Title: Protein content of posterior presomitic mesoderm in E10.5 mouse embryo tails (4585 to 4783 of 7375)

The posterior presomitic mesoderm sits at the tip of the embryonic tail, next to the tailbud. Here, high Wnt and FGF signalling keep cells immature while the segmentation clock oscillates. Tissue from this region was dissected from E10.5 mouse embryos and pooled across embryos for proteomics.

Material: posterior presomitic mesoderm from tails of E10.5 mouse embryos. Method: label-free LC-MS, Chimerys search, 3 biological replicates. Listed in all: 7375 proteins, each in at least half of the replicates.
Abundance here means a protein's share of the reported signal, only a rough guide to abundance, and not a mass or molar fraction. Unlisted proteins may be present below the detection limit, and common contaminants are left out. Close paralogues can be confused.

rank	symbol	description	share (ppm)
4585	Nsun5	28S rRNA (cytosine-C(5))-methyltransferase	7.7
4586	Dusp12	Dual specificity protein phosphatase 12	7.7
4587	Lad1	Ladinin-1	7.7
4588	Aagab	Alpha- and gamma-adaptin-binding protein p34	7.7
4589	Frmd4a	FERM domain-containing protein 4A	7.7
4590	D17h6s53e	Uncharacterized protein C6orf47 homolog	7.7
4591	Wbp2	Putative uncharacterized protein	7.7
4592	Gxylt1	Glucoside xylosyltransferase 1	7.7
4593	Trnau1ap	tRNA selenocysteine 1-associated protein 1	7.7
4594	Trappc13	Trafficking protein particle complex subunit 13	7.7
4595	Zkscan1	Zinc finger protein with KRAB and SCAN domains 1	7.7
4596	Atg16l1	Autophagy-related protein 16-1	7.7
4597	Dvl3	Segment polarity protein dishevelled homolog DVL-3	7.6
4598	Rufy3	Protein RUFY3	7.6
4599	Irgq	Immunity-related GTPase family Q protein	7.6
4600	Dpp8	Dipeptidyl peptidase 8	7.6
4601	Suv39h2	Histone-lysine N-methyltransferase	7.6
4602	Mcm10	Protein MCM10 homolog	7.6
4603	Tut7	Terminal uridylyltransferase 7	7.6
4604	Micos13	MICOS complex subunit MIC13	7.6
4605	Tsc22d2	TSC22 domain family protein 2	7.6
4606	Piezo1	Piezo-type mechanosensitive ion channel component 1	7.6
4607	Kdm4a	Lysine-specific demethylase 4A	7.6
4608	Mtres1	Protein 1700021F05Rik	7.6
4609	Vps41	Vacuolar protein sorting-associated protein 41 homolog	7.6
4610	Acot8	Acyl-CoA thioesterase 8, isoform CRA_c	7.6
4611	Pi4kb	Phosphatidylinositol 4-kinase beta	7.6
4612	Man1b1	Endoplasmic reticulum mannosyl-oligosaccharide 1,2-alpha-mannosidase	7.6
4613	Ncoa6	Nuclear receptor coactivator 6	7.6
4614	Naa20	N-acetyltransferase 5 (ARD1 homolog, S. cerevisiae), isoform CRA_a	7.5
4615	Tlk1	Serine/threonine-protein kinase tousled-like 1	7.5
4616	Ghitm	Growth hormone-inducible transmembrane protein	7.5
4617	Cdh3	Cadherin-3	7.5
4618	Ptn	Pleiotrophin	7.5
4619	Ccdc88c	Protein Daple	7.5
4620	Pi4ka	Uncharacterized protein	7.5
4621	Pdcl	Putative uncharacterized protein	7.5
4622	Nufip1	FMR1-interacting protein NUFIP1	7.5
4623	Lars2	Leucyl-tRNA synthetase, mitochondrial	7.5
4624	Mrps14	Small ribosomal subunit protein uS14m	7.5
4625	Poglut3	Protein O-glucosyltransferase 3	7.5
4626	Ncs1	Neuronal calcium sensor 1	7.5
4627	Anxa1	Annexin	7.5
4628	Mapk12	Mitogen-activated protein kinase 12	7.5
4629	Pdpk1	3-phosphoinositide-dependent protein kinase 1	7.4
4630	Pimreg	Protein PIMREG	7.4
4631	Pi4k2a	Phosphatidylinositol 4-kinase type 2-alpha	7.4
4632	Yipf3	Protein YIPF3	7.4
4633	Mad2l1bp	MKIAA0110 protein	7.4
4634	Agl	Amylo-1,6-glucosidase, 4-alpha-glucanotransferase	7.4
4635	Hoxb13	Homeobox protein Hox-B13	7.4
4636	Cyb5r4	Cytochrome b5 reductase 4	7.4
4637	Tomm7	Mitochondrial import receptor subunit TOM7 homolog	7.4
4638	Dipk1b	Divergent protein kinase domain 1B	7.4
4639	Asap2	Arf-GAP with SH3 domain, ANK repeat and PH domain-containing protein 2	7.4
4640	Fsd1l	FSD1-like protein	7.4
4641	Senp6	Sentrin-specific protease 6	7.4
4642	Tspan31	Tetraspanin-31	7.4
4643	Usp16	Ubiquitin carboxyl-terminal hydrolase 16	7.4
4644	Bak1	Bcl-2 homologous antagonist/killer	7.3
4645	Gfer	FAD-linked sulfhydryl oxidase ALR	7.3
4646	Loxl2	Lysyl oxidase homolog 2	7.3
4647	Helb	DNA helicase B	7.3
4648	Bod1	Biorientation of chromosomes in cell division protein 1	7.3
4649	Baiap2	BAR/IMD domain-containing adapter protein 2	7.3
4650	Otulin	Ubiquitin thioesterase otulin	7.3
4651	Hmox1	Heme oxygenase 1	7.3
4652	Rnf14	E3 ubiquitin-protein ligase RNF14	7.3
4653	Ptges2	Prostaglandin E synthase 2	7.3
4654	Trim29	Tripartite motif-containing protein 29	7.3
4655	Rybp	RING1 and YY1-binding protein	7.3
4656	Vps13a	Intermembrane lipid transfer protein VPS13A	7.3
4657	Taf1	Transcription initiation factor TFIID subunit	7.3
4658	Gap43	Neuromodulin	7.3
4659	Ell	RNA polymerase II elongation factor ELL	7.3
4660	Atf2	Cyclic AMP-dependent transcription factor ATF-2	7.3
4661	Psrc1	Proline/serine-rich coiled-coil protein 1	7.3
4662	Fcho2	F-BAR domain only protein 2	7.3
4663	Mrpl32	Large ribosomal subunit protein bL32m	7.3
4664	Ikbkb	Ikbkb protein	7.3
4665	Mob2	MOB kinase activator 2	7.3
4666	Brpf1	Peregrin	7.3
4667	Tfdp1	MCG3705, isoform CRA_c	7.3
4668	Mtmr7	Phosphatidylinositol-3-phosphate phosphatase MTMR7	7.3
4669	Arhgap31	CDC42 GTPase-activating protein	7.2
4670	Sema4b	Semaphorin-4B	7.2
4671	Sting1	Stimulator of interferon genes protein	7.2
4672	Slc44a2	Choline transporter-like protein 2	7.2
4673	Dffa	DNA fragmentation factor subunit alpha	7.2
4674	Wipf2	WAS/WASL-interacting protein family member 2	7.2
4675	Pikfyve	1-phosphatidylinositol 3-phosphate 5-kinase	7.2
4676	Thap11	THAP domain-containing protein 11	7.2
4677	Wdr7	WD repeat-containing protein 7	7.2
4678	Tbc1d9b	TBC1 domain family member 9B	7.2
4679	Taf5l	TAF5-like RNA polymerase II p300/CBP-associated factor-associated factor 65 kDa subunit 5L	7.2
4680	Rps6kb1	Ribosomal protein S6 kinase	7.2
4681	Acrbp	Acrosin-binding protein	7.2
4682	Ptgs1	Prostaglandin G/H synthase 1	7.2
4683	Ercc4	DNA repair endonuclease XPF	7.2
4684	Cr1l	Complement component receptor 1-like protein	7.1
4685	Heg1	Protein HEG homolog 1	7.1
4686	Sec61a2	Protein transport protein Sec61 subunit alpha isoform 2	7.1
4687	Iscu	Iron-sulfur cluster assembly enzyme ISCU	7.1
4688	Pole3	DNA polymerase epsilon subunit 3	7.1
4689	Atad5	ATPase family AAA domain-containing protein 5	7.1
4690	Znf280d	Zinc finger protein 280D	7.1
4691	Dph5	Diphthine methyl ester synthase	7.1
4692	Clcn5	H(+)/Cl(-) exchange transporter 5	7.1
4693	Hoxd11	Homeo box D11	7
4694	Mcam	Cell surface glycoprotein MUC18	7
4695	Cd34	Hematopoietic progenitor cell antigen CD34	7
4696	Smn1	Survival motor neuron protein	7
4697	Gulp1	PTB domain-containing engulfment adapter protein 1	7
4698	Mecp2	Methyl-CpG-binding protein 2	7
4699	Akap8l	A-kinase anchor protein 8-like	7
4700	Bap1	Ubiquitin carboxyl-terminal hydrolase BAP1	7
4701	HC	MAb 110 heavy chain	7
4702	Slc7a1	High affinity cationic amino acid transporter 1	7
4703	Ccnt2	Putative uncharacterized protein	7
4704	Cyb5r1	NADH-cytochrome b5 reductase 1	7
4705	Creg1	Protein CREG1	7
4706	Ckap2	Cytoskeleton-associated protein 2	7
4707	Mocs1	Molybdenum cofactor biosynthesis protein 1	7
4708	Rad51ap1	RAD51-associated protein 1	7
4709	Bnip3l	Putative uncharacterized protein	6.9
4710	Nabp2	SOSS complex subunit B1	6.9
4711	Ggct	Gamma-glutamylcyclotransferase	6.9
4712	Zfp825	Zinc finger protein 825	6.9
4713	Txnrd2	Thioredoxin reductase 2, mitochondrial	6.9
4714	Dcbld2	Discoidin, CUB and LCCL domain-containing protein 2	6.9
4715	Tipin	TIMELESS-interacting protein	6.9
4716	Brap	BRCA1-associated protein	6.9
4717	Gab1	GRB2-associated-binding protein 1	6.9
4718	Nsl1	Kinetochore-associated protein NSL1 homolog	6.9
4719	Acsl5	Putative uncharacterized protein	6.9
4720	Lamtor3	Ragulator complex protein LAMTOR3	6.9
4721	Rad23a	UV excision repair protein RAD23 homolog A	6.9
4722	Wipf1	WAS/WASL-interacting protein family member 1	6.9
4723	Zfp592	C2H2-type domain-containing protein	6.9
4724	Tdp2	Tyrosyl-DNA phosphodiesterase 2	6.9
4725	Mical3	[F-actin]-monooxygenase MICAL3	6.9
4726	Mrgbp	MRG/MORF4L-binding protein	6.9
4727	Otud7b	OTU domain-containing protein 7B	6.9
4728	Armcx4	Armadillo repeat-containing, X-linked 4	6.9
4729	Fndc3c1	Fibronectin type III domain containing protein 3C1	6.9
4730	Akt3	Thymoma viral proto-oncogene 3	6.8
4731	Ddrgk1	DDRGK domain-containing protein 1	6.8
4732	Alkbh7	Alpha-ketoglutarate-dependent dioxygenase alkB homolog 7, mitochondrial	6.8
4733	Esrp1	Epithelial-splicing regulatory protein 1	6.8
4734	Abat	4-aminobutyrate aminotransferase, mitochondrial	6.8
4735	Ndufaf3	NADH dehydrogenase [ubiquinone] 1 alpha subcomplex assembly factor 3	6.8
4736	Carmil1	F-actin-uncapping protein LRRC16A	6.8
4737	Scamp2	Secretory carrier-associated membrane protein 2	6.8
4738	Rpp38	Ribonuclease P protein subunit p38	6.8
4739	Pms2	Mismatch repair endonuclease PMS2	6.8
4740	Hsf2	Heat shock factor protein 2	6.8
4741	Rab9	MCG116026, isoform CRA_a	6.8
4742	Habp4	Intracellular hyaluronan-binding protein 4	6.8
4743	Stx18	Syntaxin-18	6.8
4744	Uros	Putative uncharacterized protein	6.8
4745	Man1a2	Mannosyl-oligosaccharide 1,2-alpha-mannosidase IB	6.8
4746	Cpne2	Copine-2	6.8
4747	Kif16b	Kinesin superfamily protein 16B	6.8
4748	Ramac	RNA guanine-N7 methyltransferase activating subunit	6.8
4749	Mboat2	Membrane-bound glycerophospholipid O-acyltransferase 2	6.8
4750	Pdcd2l	Programmed cell death protein 2-like	6.8
4751	Sestd1	SEC14 domain and spectrin repeat-containing protein 1	6.8
4752	Rmdn3	Regulator of microtubule dynamics protein 3	6.8
4753	Pecam1	Putative uncharacterized protein	6.8
4754	Nfya	Nfya protein	6.7
4755	Rabepk	Rab9 effector protein with kelch motifs	6.7
4756	Prmt9	Putative protein arginine N-methyltransferase 9	6.7
4757	Arhgap12	Rho GTPase-activating protein 12	6.7
4758	Mrrf	Ribosome-recycling factor, mitochondrial	6.7
4759	Exoc3l2	Exocyst complex component 3-like 2	6.7
4760	Hras	GTPase HRas	6.7
4761	Vamp4	Vesicle-associated membrane protein 4	6.7
4762	Plekhf2	Pleckstrin homology domain-containing family F member 2	6.7
4763	Gadd45gip1	Large ribosomal subunit protein mL64	6.7
4764	S100a10	Protein S100-A10	6.7
4765	Stxbp6	Putative uncharacterized protein	6.7
4766	Zic3	Zinc finger protein ZIC 3	6.7
4767	Zscan26	Zinc finger and SCAN domain-containing protein 26	6.6
4768	Ift70a1	Intraflagellar transport protein 70A1	6.6
4769	Bmp1	Bone morphogenetic protein 1	6.6
4770	Kbtbd11	Kelch repeat and BTB domain-containing protein 11	6.6
4771	Pcdhgc3	Protocadherin gamma C3	6.6
4772	Zfp334	Zinc finger protein 334	6.6
4773	Mvb12b	Multivesicular body subunit 12B	6.6
4774	Fyco1	FYVE and coiled-coil domain-containing protein 1	6.6
4775	Dcaf5	Putative uncharacterized protein	6.6
4776	Faim	Fas apoptotic inhibitory molecule 1	6.6
4777	Mkrn2	E3 ubiquitin-protein ligase makorin-2	6.6
4778	Gltp	Putative uncharacterized protein	6.6
4779	Serpina1b	Alpha-1-antitrypsin 1-2	6.6
4780	Fgfr1	Fibroblast growth factor receptor	6.6
4781	Dnm1	Dynamin-1	6.6
4782	Lrba	Lipopolysaccharide-responsive and beige-like anchor protein	6.5
4783	Gmppa	Putative uncharacterized protein	6.5